Chaetomium thermophilum CTHT_0041820 (Cyclin-dependent kinase 1) [G0SAC8]

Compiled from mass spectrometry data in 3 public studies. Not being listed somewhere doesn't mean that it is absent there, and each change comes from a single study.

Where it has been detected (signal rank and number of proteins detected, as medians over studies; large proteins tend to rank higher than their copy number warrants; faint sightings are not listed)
mycelium: #1800 of 3700 (1 study)
cultured cells: #2300 of 5000 (1 study)

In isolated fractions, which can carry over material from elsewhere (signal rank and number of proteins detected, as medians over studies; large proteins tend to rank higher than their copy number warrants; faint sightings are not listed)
cultured cells, high-molecular-weight SEC fractions: #520 of 3000 (1 study)